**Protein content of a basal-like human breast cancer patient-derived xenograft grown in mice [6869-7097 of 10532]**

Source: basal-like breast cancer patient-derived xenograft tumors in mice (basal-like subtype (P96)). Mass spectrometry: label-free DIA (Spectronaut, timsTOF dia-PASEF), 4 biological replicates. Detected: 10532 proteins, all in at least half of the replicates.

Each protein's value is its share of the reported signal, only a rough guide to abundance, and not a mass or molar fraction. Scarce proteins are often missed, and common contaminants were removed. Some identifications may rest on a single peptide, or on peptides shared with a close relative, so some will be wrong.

Ubr4 (E3 ubiquitin-protein ligase UBR4) from Mus musculus: 6.8 ppm; RENBP (N-acylglucosamine 2-epimerase) from Homo sapiens: 6.8 ppm; Smtn (Smoothelin) from Mus musculus: 6.8 ppm; HS2ST1 (Heparan sulfate 2-O-sulfotransferase 1) from Homo sapiens: 6.8 ppm; SRSF12 (Serine/arginine-rich splicing factor 12) from Homo sapiens: 6.8 ppm; FAM8A1 (Protein FAM8A1) from Homo sapiens: 6.8 ppm; Lman1 (Protein ERGIC-53) from Mus musculus: 6.8 ppm; Metap2 (Methionine aminopeptidase 2) from Mus musculus: 6.8 ppm; SUPT20H (Transcription factor SPT20 homolog) from Homo sapiens: 6.8 ppm; BACH1 (Transcription regulator protein BACH1) from Homo sapiens: 6.8 ppm; PJA1 (E3 ubiquitin-protein ligase Praja-1) from Homo sapiens: 6.8 ppm; Susd2 (Sushi domain-containing protein 2) from Mus musculus: 6.8 ppm; EIF1AD (Probable RNA-binding protein EIF1AD) from Homo sapiens: 6.8 ppm; Hibch (3-hydroxyisobutyryl-CoA hydrolase, mitochondrial) from Mus musculus: 6.8 ppm; SUV39H2 (Histone-lysine N-methyltransferase SUV39H2) from Homo sapiens: 6.8 ppm; ALG8 (Dolichyl pyrophosphate Glc1Man9GlcNAc2 alpha-1,3-glucosyltransferase) from Homo sapiens: 6.8 ppm; RNASEL (2-5A-dependent ribonuclease) from Homo sapiens: 6.8 ppm; EHHADH (Peroxisomal bifunctional enzyme) from Homo sapiens: 6.8 ppm; Rpa1 (Replication protein A 70 kDa DNA-binding subunit) from Mus musculus: 6.8 ppm; Hip1 (Huntingtin-interacting protein 1) from Mus musculus: 6.8 ppm.
GTF2H5 (General transcription factor IIH subunit 5) from Homo sapiens: 6.8 ppm; ASXL2 (Putative Polycomb group protein ASXL2) from Homo sapiens: 6.8 ppm; SARDH (Sarcosine dehydrogenase, mitochondrial) from Homo sapiens: 6.8 ppm; TNRC18 (Trinucleotide repeat-containing gene 18 protein) from Homo sapiens: 6.8 ppm; KMT2A (Histone-lysine N-methyltransferase 2A) from Homo sapiens: 6.8 ppm; WHR1 (Winged helix repair factor 1) from Homo sapiens: 6.8 ppm; NRBF2 (Nuclear receptor-binding factor 2) from Homo sapiens: 6.8 ppm; NPDC1 (Neural proliferation differentiation and control protein 1) from Homo sapiens: 6.7 ppm; KCTD15 (BTB/POZ domain-containing protein KCTD15) from Homo sapiens: 6.7 ppm; RNF216 (E3 ubiquitin-protein ligase RNF216) from Homo sapiens: 6.7 ppm; ERCC4 (DNA repair endonuclease XPF) from Homo sapiens: 6.7 ppm; Naaa (N-acylethanolamine-hydrolyzing acid amidase) from Mus musculus: 6.7 ppm; FBLIM1 (Filamin-binding LIM protein 1) from Homo sapiens: 6.7 ppm; FMC1 (Protein FMC1 homolog) from Homo sapiens: 6.7 ppm; SERPINB2 (Plasminogen activator inhibitor 2) from Homo sapiens: 6.7 ppm; ITSN1 (Intersectin-1) from Homo sapiens: 6.7 ppm; CARD9 (Caspase recruitment domain-containing protein 9) from Homo sapiens: 6.7 ppm; Pmm2 (Phosphomannomutase 2) from Mus musculus: 6.7 ppm; RAI14 (Ankycorbin) from Homo sapiens: 6.7 ppm; Gpd1 (Glycerol-3-phosphate dehydrogenase [NAD(+)], cytoplasmic) from Mus musculus: 6.7 ppm.
SH2D4A (SH2 domain-containing protein 4A) from Homo sapiens: 6.7 ppm; Dld (Dihydrolipoyl dehydrogenase, mitochondrial) from Mus musculus: 6.7 ppm; TMEM184A (Transmembrane protein 184A) from Homo sapiens: 6.7 ppm; LIN7B (Protein lin-7 homolog B) from Homo sapiens: 6.7 ppm; JMJD4 (2-oxoglutarate and iron-dependent oxygenase JMJD4) from Homo sapiens: 6.7 ppm; ZNF3 (Zinc finger protein 3) from Homo sapiens: 6.7 ppm; USP22 (Ubiquitin carboxyl-terminal hydrolase 22) from Homo sapiens: 6.7 ppm; Erlec1 (Endoplasmic reticulum lectin 1) from Mus musculus: 6.7 ppm; Hprt1 (Hypoxanthine-guanine phosphoribosyltransferase) from Mus musculus: 6.7 ppm; Cd93 (Complement component C1q receptor) from Mus musculus: 6.7 ppm; Paox (Peroxisomal N(1)-acetyl-spermine/spermidine oxidase) from Mus musculus: 6.7 ppm; TAB3 (TGF-beta-activated kinase 1 and MAP3K7-binding protein 3) from Homo sapiens: 6.7 ppm; Mzt1 (Mitotic-spindle organizing protein 1) from Mus musculus: 6.7 ppm; Usp54 (Ubiquitin carboxyl-terminal hydrolase 54) from Mus musculus: 6.7 ppm; RBSN (Rabenosyn-5) from Homo sapiens: 6.7 ppm; Itm2b (Integral membrane protein 2B) from Mus musculus: 6.7 ppm; TRNAU1AP (tRNA selenocysteine 1-associated protein 1) from Homo sapiens: 6.7 ppm; MBTD1 (MBT domain-containing protein 1) from Homo sapiens: 6.6 ppm; Mri1 (Methylthioribose-1-phosphate isomerase) from Mus musculus: 6.6 ppm; B4GAT1 (Beta-1,4-glucuronyltransferase 1) from Homo sapiens: 6.6 ppm.
Sez6l2 (Seizure 6-like protein 2) from Mus musculus: 6.6 ppm; MED28 (Mediator of RNA polymerase II transcription subunit 28) from Homo sapiens: 6.6 ppm; YAE1 (Protein YAE1 homolog) from Homo sapiens: 6.6 ppm; PIGT (GPI-anchor transamidase component PIGT) from Homo sapiens: 6.6 ppm; Tmed10 (Transmembrane emp24 domain-containing protein 10) from Mus musculus: 6.6 ppm; SPC24 (Kinetochore protein Spc24) from Homo sapiens: 6.6 ppm; BCL9 (B-cell CLL/lymphoma 9 protein) from Homo sapiens: 6.6 ppm; Myo1d (Unconventional myosin-Id) from Mus musculus: 6.6 ppm; ENPP5 (Ectonucleotide pyrophosphatase/phosphodiesterase family member 5) from Homo sapiens: 6.6 ppm; KIF20A (Kinesin-like protein KIF20A) from Homo sapiens: 6.6 ppm; ADGRL1 (Adhesion G protein-coupled receptor L1) from Homo sapiens: 6.6 ppm; Ccdc88c (Protein Daple) from Mus musculus: 6.6 ppm; CRACR2B (EF-hand calcium-binding domain-containing protein 4A) from Homo sapiens: 6.6 ppm; CWF19L2 (CWF19-like protein 2) from Homo sapiens: 6.6 ppm; Ppfibp1 (Liprin-beta-1) from Mus musculus: 6.6 ppm; ASH1L (Histone-lysine N-methyltransferase ASH1L) from Homo sapiens: 6.6 ppm; ATG2B (Autophagy-related protein 2 homolog B) from Homo sapiens: 6.6 ppm; TTC17 (Tetratricopeptide repeat protein 17) from Homo sapiens: 6.6 ppm; Strn3 (Striatin-3) from Mus musculus: 6.6 ppm; Rangap1 (Ran GTPase-activating protein 1) from Mus musculus: 6.6 ppm.
ZNF106 (Zinc finger protein 106) from Homo sapiens: 6.6 ppm; Gmfb (Glia maturation factor beta) from Mus musculus: 6.6 ppm; SCLY (Selenocysteine lyase) from Homo sapiens: 6.6 ppm; ZCCHC17 (Zinc finger CCHC domain-containing protein 17) from Homo sapiens: 6.6 ppm; GEMIN2 (Gem-associated protein 2) from Homo sapiens: 6.6 ppm; A1bg (Alpha-1B-glycoprotein) from Mus musculus: 6.6 ppm; ATL1 (Atlastin-1) from Homo sapiens: 6.6 ppm; NHLRC3 (NHL repeat-containing protein 3) from Homo sapiens: 6.6 ppm; MPP7 (MAGUK p55 subfamily member 7) from Homo sapiens: 6.6 ppm; ZBTB10 (Zinc finger and BTB domain-containing protein 10) from Homo sapiens: 6.6 ppm; Adsl (Adenylosuccinate lyase) from Mus musculus: 6.6 ppm; GGA3 (ADP-ribosylation factor-binding protein GGA3) from Homo sapiens: 6.6 ppm; NMNAT3 (Nicotinamide/nicotinic acid mononucleotide adenylyltransferase 3) from Homo sapiens: 6.6 ppm; Ifitm3 (Interferon-induced transmembrane protein 3) from Mus musculus: 6.6 ppm; Dtx3l (E3 ubiquitin-protein ligase DTX3L) from Mus musculus: 6.6 ppm; WWOX (WW domain-containing oxidoreductase) from Homo sapiens: 6.5 ppm; EXOC6 (Exocyst complex component 6) from Homo sapiens: 6.5 ppm; Mcm4 (DNA replication licensing factor MCM4) from Mus musculus: 6.5 ppm; TBL1X (F-box-like/WD repeat-containing protein TBL1X) from Homo sapiens: 6.5 ppm; CCNT1 (Cyclin-T1) from Homo sapiens: 6.5 ppm.
SUN2 (SUN domain-containing protein 2) from Homo sapiens: 6.5 ppm; MAP4K3 (Mitogen-activated protein kinase kinase kinase kinase 3) from Homo sapiens: 6.5 ppm; Psmb6 (Proteasome subunit beta type-6) from Mus musculus: 6.5 ppm; Psmd12 (26S proteasome non-ATPase regulatory subunit 12) from Mus musculus: 6.5 ppm; SKA3 (Spindle and kinetochore-associated protein 3) from Homo sapiens: 6.5 ppm; POLR1H (DNA-directed RNA polymerase I subunit RPA12) from Homo sapiens: 6.5 ppm; ZHX1 (Zinc fingers and homeoboxes protein 1) from Homo sapiens: 6.5 ppm; VAMP2 (Vesicle-associated membrane protein 2) from Homo sapiens: 6.5 ppm; CFAP36 (Cilia- and flagella-associated protein 36) from Homo sapiens: 6.5 ppm; GNAI2 (Guanine nucleotide-binding protein G(i) subunit alpha-2) from Homo sapiens: 6.5 ppm; PCLAF (PCNA-associated factor) from Homo sapiens: 6.5 ppm; Grpel1 (GrpE protein homolog 1, mitochondrial) from Mus musculus: 6.5 ppm; AP1S2 (AP-1 complex subunit sigma-2) from Homo sapiens: 6.5 ppm; PALM2AKAP2 (PALM2-AKAP2 fusion protein) from Homo sapiens: 6.5 ppm; EFR3A (Protein EFR3 homolog A) from Homo sapiens: 6.5 ppm; MYO19 (Unconventional myosin-XIX) from Homo sapiens: 6.5 ppm; ZNF217 (Zinc finger protein 217) from Homo sapiens: 6.5 ppm; Fggy (FGGY carbohydrate kinase domain-containing protein) from Mus musculus: 6.5 ppm; MADD (MAP kinase-activating death domain protein) from Homo sapiens: 6.5 ppm; RBM4B (RNA-binding protein 4B) from Homo sapiens: 6.5 ppm.
Ckap5 (Cytoskeleton-associated protein 5) from Mus musculus: 6.5 ppm; TRAFD1 (TRAF-type zinc finger domain-containing protein 1) from Homo sapiens: 6.5 ppm; CCP110 (Centriolar coiled-coil protein of 110 kDa) from Homo sapiens: 6.5 ppm; ZNF813 (Zinc finger protein 813) from Homo sapiens: 6.5 ppm; SLC20A2 (Sodium-dependent phosphate transporter 2) from Homo sapiens: 6.4 ppm; GDPD3 (Lysophospholipase D GDPD3) from Homo sapiens: 6.4 ppm; CD55 (Complement decay-accelerating factor) from Homo sapiens: 6.4 ppm; COA1 (Cytochrome c oxidase assembly factor 1 homolog) from Homo sapiens: 6.4 ppm; DNAJB4 (DnaJ homolog subfamily B member 4) from Homo sapiens: 6.4 ppm; Fam162a (Protein FAM162A) from Mus musculus: 6.4 ppm; DDB2 (DNA damage-binding protein 2) from Homo sapiens: 6.4 ppm; Gyg1 (Glycogenin-1) from Mus musculus: 6.4 ppm; IQCC (IQ domain-containing protein C) from Homo sapiens: 6.4 ppm; RRM2B (Ribonucleoside-diphosphate reductase subunit M2 B) from Homo sapiens: 6.4 ppm; BRD7 (Bromodomain-containing protein 7) from Homo sapiens: 6.4 ppm; Ces1d (Carboxylesterase 1D) from Mus musculus: 6.4 ppm; Fkbp5 (Peptidyl-prolyl cis-trans isomerase FKBP5) from Mus musculus: 6.4 ppm; Sos2 (Son of sevenless homolog 2) from Mus musculus: 6.4 ppm; Poglut2 (Protein O-glucosyltransferase 2) from Mus musculus: 6.4 ppm; ANGEL2 (Protein angel homolog 2) from Homo sapiens: 6.4 ppm.
Dera (Deoxyribose-phosphate aldolase) from Mus musculus: 6.4 ppm; Nipsnap3b (Protein NipSnap homolog 3B) from Mus musculus: 6.4 ppm; ALG6 (Dolichyl pyrophosphate Man9GlcNAc2 alpha-1,3-glucosyltransferase) from Homo sapiens: 6.4 ppm; FUT11 (GDP-fucose protein O-fucosyltransferase 4) from Homo sapiens: 6.4 ppm; Acsf2 (Medium-chain acyl-CoA ligase ACSF2, mitochondrial) from Mus musculus: 6.4 ppm; Ndufb3 (NADH dehydrogenase [ubiquinone] 1 beta subcomplex subunit 3) from Mus musculus: 6.4 ppm; Washc5 (WASH complex subunit 5) from Mus musculus: 6.4 ppm; Kank2 (KN motif and ankyrin repeat domain-containing protein 2) from Mus musculus: 6.4 ppm; MGAT1 (Alpha-1,3-mannosyl-glycoprotein 2-beta-N-acetylglucosaminyltransferase) from Homo sapiens: 6.4 ppm; FN1 (Fibronectin) from Homo sapiens: 6.4 ppm; Celsr3 (Cadherin EGF LAG seven-pass G-type receptor 3) from Mus musculus: 6.4 ppm; GTF2E1 (General transcription factor IIE subunit 1) from Homo sapiens: 6.4 ppm; FBXW8 (F-box/WD repeat-containing protein 8) from Homo sapiens: 6.4 ppm; Ifit1 (Antiviral innate immune response effector IFIT1) from Mus musculus: 6.4 ppm; SASS6 (Spindle assembly abnormal protein 6 homolog) from Homo sapiens: 6.4 ppm; Nudt5 (ADP-sugar pyrophosphatase) from Mus musculus: 6.4 ppm; CCDC9B (Coiled-coil domain-containing protein 9B) from Homo sapiens: 6.4 ppm; ZNF460 (Zinc finger protein 460) from Homo sapiens: 6.4 ppm; MIEF1 (Mitochondrial ribosome and complex I assembly factor AltMIEF1) from Homo sapiens: 6.4 ppm; USP40 (Ubiquitin carboxyl-terminal hydrolase 40) from Homo sapiens: 6.4 ppm.
HERC6 (Probable E3 ubiquitin-protein ligase HERC6) from Homo sapiens: 6.4 ppm; GSTA1 (Glutathione S-transferase A1) from Homo sapiens: 6.4 ppm; TM7SF2 (Delta(14)-sterol reductase TM7SF2) from Homo sapiens: 6.4 ppm; Coro1c (Coronin-1C) from Mus musculus: 6.4 ppm; EML1 (Echinoderm microtubule-associated protein-like 1) from Homo sapiens: 6.4 ppm; Prkar2a (cAMP-dependent protein kinase type II-alpha regulatory subunit) from Mus musculus: 6.4 ppm; Ace (Angiotensin-converting enzyme) from Mus musculus: 6.4 ppm; MED8 (Mediator of RNA polymerase II transcription subunit 8) from Homo sapiens: 6.4 ppm; Dsc2 (Desmocollin-2) from Mus musculus: 6.3 ppm; SKP2 (S-phase kinase-associated protein 2) from Homo sapiens: 6.3 ppm; SP2 (Transcription factor Sp2) from Homo sapiens: 6.3 ppm; Cmas (N-acylneuraminate cytidylyltransferase) from Mus musculus: 6.3 ppm; TRMT10A (tRNA methyltransferase 10 homolog A) from Homo sapiens: 6.3 ppm; HSD3B7 (3 beta-hydroxysteroid dehydrogenase type 7) from Homo sapiens: 6.3 ppm; LENG8 (Leukocyte receptor cluster member 8) from Homo sapiens: 6.3 ppm; Galk2 (N-acetylgalactosamine kinase) from Mus musculus: 6.3 ppm; Atp5pb (ATP synthase peripheral stalk subunit b, mitochondrial) from Mus musculus: 6.3 ppm; Pnkp (Bifunctional polynucleotide phosphatase/kinase) from Mus musculus: 6.3 ppm; Renbp (N-acylglucosamine 2-epimerase) from Mus musculus: 6.3 ppm; POT1 (Protection of telomeres protein 1) from Homo sapiens: 6.3 ppm.
Tbc1d15 (TBC1 domain family member 15) from Mus musculus: 6.3 ppm; Arhgap17 (Rho GTPase-activating protein 17) from Mus musculus: 6.3 ppm; Trip10 (Cdc42-interacting protein 4) from Mus musculus: 6.3 ppm; GYG2 (Glycogenin-2) from Homo sapiens: 6.3 ppm; CATSPERB (Cation channel sperm-associated auxiliary subunit beta) from Homo sapiens: 6.3 ppm; MRFAP1 (MORF4 family-associated protein 1) from Homo sapiens: 6.3 ppm; PPDPF (Pancreatic progenitor cell differentiation and proliferation factor) from Homo sapiens: 6.3 ppm; TRIM72 (Tripartite motif-containing protein 72) from Homo sapiens: 6.3 ppm; SMIM12 (Small integral membrane protein 12) from Homo sapiens: 6.3 ppm; Usp4 (Ubiquitin carboxyl-terminal hydrolase 4) from Mus musculus: 6.3 ppm; MKRN1 (E3 ubiquitin-protein ligase makorin-1) from Homo sapiens: 6.3 ppm; NKTR (NK-tumor recognition protein) from Homo sapiens: 6.3 ppm; Irgm1 (Immunity-related GTPase family M protein 1) from Mus musculus: 6.3 ppm; Bag1 (BAG family molecular chaperone regulator 1) from Mus musculus: 6.3 ppm; COX11 (Cytochrome c oxidase assembly protein COX11, mitochondrial) from Homo sapiens: 6.3 ppm; LRR1 (Leucine-rich repeat protein 1) from Homo sapiens: 6.3 ppm; CIC (Protein capicua homolog) from Homo sapiens: 6.3 ppm; WDR7 (WD repeat-containing protein 7) from Homo sapiens: 6.3 ppm; EMILIN3 (EMILIN-3) from Homo sapiens: 6.3 ppm; Cd2ap (CD2-associated protein) from Mus musculus: 6.3 ppm.
FXYD3 (FXYD domain-containing ion transport regulator 3) from Homo sapiens: 6.3 ppm; Ppm1g (Protein phosphatase 1G) from Mus musculus: 6.3 ppm; Farp1 (FERM, ARHGEF and pleckstrin domain-containing protein 1) from Mus musculus: 6.3 ppm; Brat1 (Integrator complex assembly factor BRAT1) from Mus musculus: 6.3 ppm; ZSCAN18 (Zinc finger and SCAN domain-containing protein 18) from Homo sapiens: 6.3 ppm; Hgh1 (Protein HGH1 homolog) from Mus musculus: 6.3 ppm; Add3 (Gamma-adducin) from Mus musculus: 6.3 ppm; IGSF3 (Immunoglobulin superfamily member 3) from Homo sapiens: 6.3 ppm; HLA-C (HLA class I histocompatibility antigen, C alpha chain) from Homo sapiens: 6.2 ppm; C1orf52 (UPF0690 protein C1orf52) from Homo sapiens: 6.2 ppm; RAD1 (Cell cycle checkpoint protein RAD1) from Homo sapiens: 6.2 ppm; Psma1 (Proteasome subunit alpha type-1) from Mus musculus: 6.2 ppm; TPRG1L (Tumor protein p63-regulated gene 1-like protein) from Homo sapiens: 6.2 ppm; SGSM3 (Small G protein signaling modulator 3) from Homo sapiens: 6.2 ppm; Ctps2 (CTP synthase 2) from Mus musculus: 6.2 ppm; Synm (Synemin) from Mus musculus: 6.2 ppm; Fam98b (Protein FAM98B) from Mus musculus: 6.2 ppm; Mlec (Malectin) from Mus musculus: 6.2 ppm; GOLM1 (Golgi membrane protein 1) from Homo sapiens: 6.2 ppm; WDR62 (WD repeat-containing protein 62) from Homo sapiens: 6.2 ppm.
TMEM268 (Transmembrane protein 268) from Homo sapiens: 6.2 ppm; MARF1 (Meiosis regulator and mRNA stability factor 1) from Homo sapiens: 6.2 ppm; HYCC1 (Hyccin) from Homo sapiens: 6.2 ppm; CASTOR2 (Cytosolic arginine sensor for mTORC1 subunit 2) from Homo sapiens: 6.2 ppm; Hs1bp3 (HCLS1-binding protein 3) from Mus musculus: 6.2 ppm; MAP3K11 (Mitogen-activated protein kinase kinase kinase 11) from Homo sapiens: 6.2 ppm; EPM2A (Laforin) from Homo sapiens: 6.2 ppm; UBXN2B (UBX domain-containing protein 2B) from Homo sapiens: 6.2 ppm; SLBP (Histone RNA hairpin-binding protein) from Homo sapiens: 6.2 ppm.